**Tripeptidyl-peptidase 1 (TPP1), Canis lupus**

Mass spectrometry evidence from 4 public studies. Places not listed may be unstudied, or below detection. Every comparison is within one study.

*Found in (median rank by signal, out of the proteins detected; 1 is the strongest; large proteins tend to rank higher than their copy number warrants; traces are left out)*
mammary tumor — rank 120 of 2000 (1 study)
endothelial colony-forming cells — rank 550 of 7200 (1 study)

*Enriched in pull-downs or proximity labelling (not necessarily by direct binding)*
claudin 10b pull-down vs GFP alone — anti-GFP pull-downs from MDCK-C7 cells expressing tagged human claudins or GFP — 12× (n=4)
claudin 12 pull-down vs GFP alone — anti-GFP pull-downs from MDCK-C7 cells expressing tagged human claudins or GFP — 4.5× (n=4)
claudin 5 pull-down vs GFP alone — anti-GFP pull-downs from MDCK-C7 cells expressing tagged human claudins or GFP — 2.4× (n=4)

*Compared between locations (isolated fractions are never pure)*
SEC fraction 3 vs SEC fraction 5 — pooled cerebrospinal fluid from dogs — quantified only in SEC fraction 5 (n=3)